**Proteome of human Hs578T breast cancer cells grown as 3D spheroids [1-249 of 5495]**

Hs578T is a triple-negative breast cancer cell line with a strongly mesenchymal, fibroblast-like phenotype. The cells were grown alone for a week as spheroids in ultra-low-attachment plates in a serum-free mammary medium. They were then dissociated and sorted by flow cytometry. These spheroids were the baseline for co-culture with neural progenitor cells derived from human embryonic stem cells.

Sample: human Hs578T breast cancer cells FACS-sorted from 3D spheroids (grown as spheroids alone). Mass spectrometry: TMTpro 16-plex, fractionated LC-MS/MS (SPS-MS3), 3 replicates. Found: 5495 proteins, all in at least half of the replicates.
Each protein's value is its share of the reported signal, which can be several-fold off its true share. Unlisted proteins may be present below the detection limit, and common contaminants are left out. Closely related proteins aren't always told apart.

rank	symbol	accession	description	amount (%)
1	VIM	P08670	Vimentin	2.3
2	PLEC	Q15149	Plectin	1.1
3	AHNAK	Q09666	Neuroblast differentiation-associated protein AHNAK	0.95
4	MYH9	P35579	Myosin-9	0.61
5	ACTN1	P12814	Alpha-actinin-1	0.59
6	FLNA	P21333	Filamin-A	0.59
7	HSP90AA1	P07900	Heat shock protein HSP 90-alpha	0.57
8	HSPA8	P11142	Heat shock cognate 71 kDa protein	0.51
9	CALD1	Q05682	Caldesmon	0.48
10	LMNA	P02545	Prelamin-A/C	0.45
11	HSP90B1	P14625	Endoplasmin	0.45
12	GAPDH	P04406	Glyceraldehyde-3-phosphate dehydrogenase	0.44
13	EEF2	P13639	Elongation factor 2	0.43
14	ACTN4	O43707	Alpha-actinin-4	0.41
15	DYNC1H1	Q14204	Cytoplasmic dynein 1 heavy chain 1	0.4
16	FLNC	Q14315	Filamin-C	0.39
17	ENO1	P06733	Alpha-enolase	0.38
18	HSPA5	P11021	Endoplasmic reticulum chaperone BiP	0.35
19	SPTBN1	Q01082	Spectrin beta chain, non-erythrocytic 1	0.35
20	COL6A3	P12111	Collagen alpha-3(VI) chain	0.33
21	HSP90AB1	P08238	Heat shock protein HSP 90-beta	0.33
22	SPTAN1	Q13813	Spectrin alpha chain, non-erythrocytic 1	0.32
23	TUBB3	Q13509	Tubulin beta-3 chain	0.27
24	VCL	P18206	Vinculin	0.27
25	DES	P17661	Desmin	0.26
26	PKM	P14618	Pyruvate kinase PKM	0.26
27	TAGLN	Q01995	Transgelin	0.26
28	TLN1	Q9Y490	Talin-1	0.25
29	TUBA1A	Q71U36	Tubulin alpha-1A chain	0.24
30	TPM2	P07951	Tropomyosin beta chain	0.24
31	PDIA3	P30101	Protein disulfide-isomerase A3	0.24
32	ACTB	A0A2R8Y793	Actin, cytoplasmic 1	0.24
33	MAP1B	P46821	Microtubule-associated protein 1B	0.24
34	NCL	P19338	Nucleolin	0.24
35	TKT	P29401	Transketolase	0.24
36	HNRNPM	P52272	Heterogeneous nuclear ribonucleoprotein M	0.23
37	PDIA4	P13667	Protein disulfide-isomerase A4	0.22
38	STIP1	P31948	Stress-induced-phosphoprotein 1	0.22
39	SERPINH1	P50454	Serpin H1	0.22
40	P4HB	P07237	Protein disulfide-isomerase	0.22
41	CLTC	Q00610	Clathrin heavy chain 1	0.22
42	MSN	P26038	Moesin	0.21
43	FLNB	O75369	Filamin-B	0.21
44	PRDX1	Q06830	Peroxiredoxin-1	0.2
45	PRKDC	P78527	DNA-dependent protein kinase catalytic subunit	0.19
46	GANAB	Q14697	Neutral alpha-glucosidase AB	0.19
47	HSPA1A	P0DMV8	Heat shock 70 kDa protein 1A	0.19
48	TPR	P12270	Nucleoprotein TPR	0.18
49	IQGAP1	P46940	Ras GTPase-activating-like protein IQGAP1	0.18
50	TPM1	P09493	Tropomyosin alpha-1 chain	0.18
51	EIF4G1	Q04637	Eukaryotic translation initiation factor 4 gamma 1	0.18
52	RPS3	P23396	Small ribosomal subunit protein uS3	0.18
53	MACF1	Q9UPN3	Microtubule-actin cross-linking factor 1, isoforms 1/2/3/4/5	0.18
54	HNRNPU	Q00839	Heterogeneous nuclear ribonucleoprotein U	0.18
55	MAP4	E7EVA0	Microtubule-associated protein	0.18
56	EIF3A	Q14152	Eukaryotic translation initiation factor 3 subunit A	0.17
57	NEXN	Q0ZGT2	Nexilin	0.17
58	RPL5	P46777	Large ribosomal subunit protein uL18	0.17
59	UGDH	O60701	UDP-glucose 6-dehydrogenase	0.17
60	PABPC1	P11940	Polyadenylate-binding protein 1	0.17
61	HSPA4	P34932	Heat shock 70 kDa protein 4	0.16
62	UBA1	P22314	Ubiquitin-like modifier-activating enzyme 1	0.16
63	PLS3	P13797	Plastin-3	0.16
64	PFN1	P07737	Profilin-1	0.16
65	HNRNPA2B1	P22626	Heterogeneous nuclear ribonucleoproteins A2/B1	0.16
66	EZR	P15311	Ezrin	0.16
67	HSPD1	P10809	60 kDa heat shock protein, mitochondrial	0.15
68	GDI2	P50395	Rab GDP dissociation inhibitor beta	0.15
69	CCT2	P78371	T-complex protein 1 subunit beta	0.15
70	ACLY	P53396	ATP-citrate synthase	0.15
71	HNRNPK	P61978	Heterogeneous nuclear ribonucleoprotein K	0.14
72	EHD2	Q9NZN4	EH domain-containing protein 2	0.14
73	CFL1	P23528	Cofilin-1	0.14
74	YWHAE	P62258	14-3-3 protein epsilon	0.14
75	DST	Q03001	Dystonin	0.14
76	FASN	P49327	Fatty acid synthase	0.14
77	DPYSL3	Q14195	Dihydropyrimidinase-related protein 3	0.14
78	SND1	Q7KZF4	Staphylococcal nuclease domain-containing protein 1	0.14
79	HNRNPA1	P09651	Heterogeneous nuclear ribonucleoprotein A1	0.14
80	COL1A2	P08123	Collagen alpha-2(I) chain	0.14
81	DDX17	Q92841	Probable ATP-dependent RNA helicase DDX17	0.13
82	NUDC	Q9Y266	Nuclear migration protein nudC	0.13
83	CCT8	P50990	T-complex protein 1 subunit theta	0.13
84	GARS1	P41250	Glycine--tRNA ligase	0.13
85	NUMA1	Q14980	Nuclear mitotic apparatus protein 1	0.13
86	TAGLN2	P37802	Transgelin-2	0.13
87	CALR	P27797	Calreticulin	0.13
88	COL1A1	P02452	Collagen alpha-1(I) chain	0.13
89	MYH10	P35580	Myosin-10	0.13
90	NONO	Q15233	Non-POU domain-containing octamer-binding protein	0.13
91	HDLBP	Q00341	Vigilin	0.13
92	DPYSL2	A0A1C7CYX9	Dihydropyrimidinase-related protein 2	0.13
93	LDHA	P00338	L-lactate dehydrogenase A chain	0.12
94	DDX39B	Q13838	Spliceosome RNA helicase DDX39B	0.12
95	CSDE1	O75534	Cold shock domain-containing protein E1	0.12
96	PGK1	P00558	Phosphoglycerate kinase 1	0.12
97	HYOU1	Q9Y4L1	Hypoxia up-regulated protein 1	0.12
98	DDB1	Q16531	DNA damage-binding protein 1	0.12
99	GOLGA4	Q13439	Golgin subfamily A member 4	0.12
100	STAT1	P42224	Signal transducer and activator of transcription 1-alpha/beta	0.12
101	EEF1D	P29692	Elongation factor 1-delta	0.12
102	SYNCRIP	O60506	Heterogeneous nuclear ribonucleoprotein Q	0.12
103	CCT5	P48643	T-complex protein 1 subunit epsilon	0.12
104	LMO7	Q8WWI1	LIM domain only protein 7	0.12
105	XRCC5	P13010	X-ray repair cross-complementing protein 5	0.12
106	PDCD6IP	Q8WUM4	Programmed cell death 6-interacting protein	0.11
107	H4C1	P62805	Histone H4	0.11
108	EEF1A2	Q05639	Elongation factor 1-alpha 2	0.11
109	CAP1	Q01518	Adenylyl cyclase-associated protein 1	0.11
110	EIF4A1	P60842	Eukaryotic initiation factor 4A-I	0.11
111	SFPQ	P23246	Splicing factor, proline- and glutamine-rich	0.11
112	HNRNPR	O43390	Heterogeneous nuclear ribonucleoprotein R	0.11
113	PSMD2	Q13200	26S proteasome non-ATPase regulatory subunit 2	0.11
114	RRBP1	Q9P2E9	Ribosome-binding protein 1	0.11
115	EPRS1	P07814	Bifunctional glutamate/proline--tRNA ligase	0.11
116	EIF4A2	Q14240	Eukaryotic initiation factor 4A-II	0.11
117	ATP5F1B	P06576	ATP synthase F(1) complex subunit beta, mitochondrial	0.11
118	RANBP2	P49792	E3 SUMO-protein ligase RanBP2	0.11
119	GTF2I	P78347	General transcription factor II-I	0.11
120	PHGDH	O43175	D-3-phosphoglycerate dehydrogenase	0.11
121	DNM2	P50570	Dynamin-2	0.11
122	LIMA1	Q9UHB6	LIM domain and actin-binding protein 1	0.1
123	SCP2	P22307	Sterol carrier protein 2	0.1
124	PSMC5	P62195	26S proteasome regulatory subunit 8	0.1
125	PABPC4	Q13310	Polyadenylate-binding protein 4	0.1
126	GPI	P06744	Glucose-6-phosphate isomerase	0.1
127	HSPB1	P04792	Heat shock protein beta-1	0.1
128	XRCC6	P12956	X-ray repair cross-complementing protein 6	0.1
129	ILF3	Q12906	Interleukin enhancer-binding factor 3	0.1
130	H2BC18	Q5QNW6	Histone H2B type 2-F	0.1
131	SF3B2	Q13435	Splicing factor 3B subunit 2	0.099
132	GDI1	P31150	Rab GDP dissociation inhibitor alpha	0.098
133	MTHFD1	P11586	C-1-tetrahydrofolate synthase, cytoplasmic	0.098
134	LGALS1	P09382	Galectin-1	0.098
135	LDHB	P07195	L-lactate dehydrogenase B chain	0.097
136	ALDOA	P04075	Fructose-bisphosphate aldolase A	0.097
137	ATP6V1A	P38606	V-type proton ATPase catalytic subunit A	0.096
138	FSCN1	Q16658	Fascin	0.096
139	YARS1	P54577	Tyrosine--tRNA ligase, cytoplasmic	0.096
140	RPS3A	P61247	Small ribosomal subunit protein eS1	0.096
141	HNRNPAB	Q99729	Heterogeneous nuclear ribonucleoprotein A/B	0.095
142	EPPK1	P58107	Epiplakin	0.095
143	RPS7	P62081	Small ribosomal subunit protein eS7	0.094
144	EIF3B	P55884	Eukaryotic translation initiation factor 3 subunit B	0.094
145	KIF5B	P33176	Kinesin-1 heavy chain	0.094
146	GSTP1	P09211	Glutathione S-transferase P	0.094
147	CLIC4	Q9Y696	Chloride intracellular channel protein 4	0.093
148	RPS13	P62277	Small ribosomal subunit protein uS15	0.093
149	RPL4	P36578	Large ribosomal subunit protein uL4	0.092
150	IMPDH2	P12268	Inosine-5'-monophosphate dehydrogenase 2	0.092
151	PSMC3	P17980	26S proteasome regulatory subunit 6A	0.091
152	NME2	P22392	Nucleoside diphosphate kinase B	0.091
153	CARS1	P49589	Cysteine--tRNA ligase, cytoplasmic	0.09
154	PGM1	P36871	Phosphoglucomutase-1	0.09
155	HNRNPC	P07910	Heterogeneous nuclear ribonucleoproteins C1/C2	0.089
156	LARS1	Q9P2J5	Leucine--tRNA ligase, cytoplasmic	0.089
157	FKBP10	Q96AY3	Peptidyl-prolyl cis-trans isomerase FKBP10	0.089
158	DDX46	A0A0C4DG89	Probable ATP-dependent RNA helicase DDX46	0.089
159	MATR3	A8MXP9	Matrin-3	0.088
160	CAND1	Q86VP6	Cullin-associated NEDD8-dissociated protein 1	0.088
161	EEF1G	P26641	Elongation factor 1-gamma	0.088
162	RTCB	Q9Y3I0	RNA-splicing ligase RtcB homolog	0.088
163	COPB2	P35606	Coatomer subunit beta'	0.088
164	CAP2	P40123	Adenylyl cyclase-associated protein 2	0.087
165	EIF4A3	P38919	Eukaryotic initiation factor 4A-III	0.087
166	ARPC2	O15144	Actin-related protein 2/3 complex subunit 2	0.087
167	TRIM28	Q13263	Transcription intermediary factor 1-beta	0.086
168	PPIA	P62937	Peptidyl-prolyl cis-trans isomerase A	0.086
169	TARS1	P26639	Threonine--tRNA ligase 1, cytoplasmic	0.086
170	AARS1	P49588	Alanine--tRNA ligase, cytoplasmic	0.085
171	MYLK	Q15746	Myosin light chain kinase, smooth muscle	0.085
172	DDX3X	O00571	ATP-dependent RNA helicase DDX3X	0.084
173	AKR1C2	P52895	Aldo-keto reductase family 1 member C2	0.084
174	GSTM4	Q03013	Glutathione S-transferase Mu 4	0.084
175	RPS16	P62249	Small ribosomal subunit protein uS9	0.083
176	G6PD	P11413	Glucose-6-phosphate 1-dehydrogenase	0.083
177	LMNB2	Q03252	Lamin-B2	0.083
178	LRPPRC	P42704	Leucine-rich PPR motif-containing protein, mitochondrial	0.082
179	MVP	Q14764	Major vault protein	0.082
180	UPF1	Q92900	Regulator of nonsense transcripts 1	0.082
181	RPL7	P18124	Large ribosomal subunit protein uL30	0.082
182	HNRNPUL2	Q1KMD3	Heterogeneous nuclear ribonucleoprotein U-like protein 2	0.082
183	NQO1	P15559	NAD(P)H dehydrogenase [quinone] 1	0.081
184	RPS9	P46781	Small ribosomal subunit protein uS4	0.081
185	NARS1	O43776	Asparagine--tRNA ligase, cytoplasmic	0.081
186	PLOD1	Q02809	Procollagen-lysine,2-oxoglutarate 5-dioxygenase 1	0.08
187	CLIC1	O00299	Chloride intracellular channel protein 1	0.08
188	CAVIN1	Q6NZI2	Caveolae-associated protein 1	0.08
189	PFKP	Q01813	ATP-dependent 6-phosphofructokinase, platelet type	0.08
190	PYGB	P11216	Glycogen phosphorylase, brain form	0.08
191	SF3A1	Q15459	Splicing factor 3A subunit 1	0.08
192	SMC2	O95347	Structural maintenance of chromosomes protein 2	0.079
193	DHX9	Q08211	ATP-dependent RNA helicase A	0.079
194	PSAT1	Q9Y617	Phosphoserine aminotransferase	0.078
195	CCT4	P50991	T-complex protein 1 subunit delta	0.078
196	IARS1	P41252	Isoleucine--tRNA ligase, cytoplasmic	0.078
197	PAFAH1B1	P43034	Platelet-activating factor acetylhydrolase IB subunit beta	0.078
198	PSMD11	O00231	26S proteasome non-ATPase regulatory subunit 11	0.078
199	CCT7	Q99832	T-complex protein 1 subunit eta	0.078
200	HUWE1	Q7Z6Z7	E3 ubiquitin-protein ligase HUWE1	0.078
201	KHSRP	Q92945	Far upstream element-binding protein 2	0.077
202	RPL10A	P62906	Large ribosomal subunit protein uL1	0.077
203	EEA1	Q15075	Early endosome antigen 1	0.077
204	ASNS	P08243	Asparagine synthetase [glutamine-hydrolyzing]	0.077
205	ACADVL	P49748	Very long-chain specific acyl-CoA dehydrogenase, mitochondrial	0.077
206	TPM3	P06753	Tropomyosin alpha-3 chain	0.077
207	TALDO1	P37837	Transaldolase	0.076
208	WARS1	P23381	Tryptophan--tRNA ligase, cytoplasmic	0.076
209	MKI67	P46013	Proliferation marker protein Ki-67	0.076
210	EIF5	P55010	Eukaryotic translation initiation factor 5	0.076
211	HEXB	P07686	Beta-hexosaminidase subunit beta	0.076
212	UTRN	P46939	Utrophin	0.076
213	SSB	P05455	Lupus La protein	0.075
214	USP5	P45974	Ubiquitin carboxyl-terminal hydrolase 5	0.075
215	VARS1	P26640	Valine--tRNA ligase	0.075
216	DDX5	P17844	Probable ATP-dependent RNA helicase DDX5	0.075
217	ARHGDIA	P52565	Rho GDP-dissociation inhibitor 1	0.075
218	ACTR3	P61158	Actin-related protein 3	0.075
219	PRPF8	Q6P2Q9	Pre-mRNA-processing-splicing factor 8	0.074
220	PDLIM5	Q96HC4	PDZ and LIM domain protein 5	0.074
221	CAD	P27708	Multifunctional protein CAD	0.074
222	HNRNPL	P14866	Heterogeneous nuclear ribonucleoprotein L	0.074
223	RPSA	P08865	Small ribosomal subunit protein uS2	0.073
224	HSPH1	Q92598	Heat shock protein 105 kDa	0.073
225	SF3B1	O75533	Splicing factor 3B subunit 1	0.073
226	PUF60	Q9UHX1	Poly(U)-binding-splicing factor PUF60	0.073
227	RPS2	P15880	Small ribosomal subunit protein uS5	0.072
228	TXNDC5	Q8NBS9	Thioredoxin domain-containing protein 5	0.072
229	NPM1	P06748	Nucleophosmin	0.072
230	COL3A1	P02461	Collagen alpha-1(III) chain	0.071
231	SUB1	P53999	Activated RNA polymerase II transcriptional coactivator p15	0.071
232	TUBB4B	P68371	Tubulin beta-4B chain	0.071
233	RPL27	P61353	Large ribosomal subunit protein eL27	0.071
234	PSMC2	P35998	26S proteasome regulatory subunit 7	0.071
235	CRTAP	O75718	Cartilage-associated protein	0.071
236	SNRNP200	O75643	U5 small nuclear ribonucleoprotein 200 kDa helicase	0.071
237	PSMD6	Q15008	26S proteasome non-ATPase regulatory subunit 6	0.071
238	CTNND1	O60716	Catenin delta-1	0.07
239	SERPINB6	P35237	Serpin B6	0.07
240	AKR1C3	P42330	Aldo-keto reductase family 1 member C3	0.07
241	SF3B3	Q15393	Splicing factor 3B subunit 3	0.07
242	TCERG1	O14776	Transcription elongation regulator 1	0.07
243	EIF2S1	P05198	Eukaryotic translation initiation factor 2 subunit 1	0.07
244	CCT3	P49368	T-complex protein 1 subunit gamma	0.069
245	MYH14	Q7Z406	Myosin-14	0.069
246	HNRNPD	Q14103	Heterogeneous nuclear ribonucleoprotein D0	0.069
247	TNKS1BP1	Q9C0C2	182 kDa tankyrase-1-binding protein	0.069
248	FXR1	P51114	RNA-binding protein FXR1	0.069
249	NPEPPS	P55786	Puromycin-sensitive aminopeptidase	0.069

Values are each protein's share of the total measured signal, not absolute amounts. Vimentin is by far the most abundant protein. Smooth-muscle-type contractile proteins rank high as well: caldesmon, transgelin, tropomyosin beta, desmin and filamin C. Collagen VI alpha-3 and serpin H1 point to active extracellular-matrix production, which fits the fibroblast-like character of this line.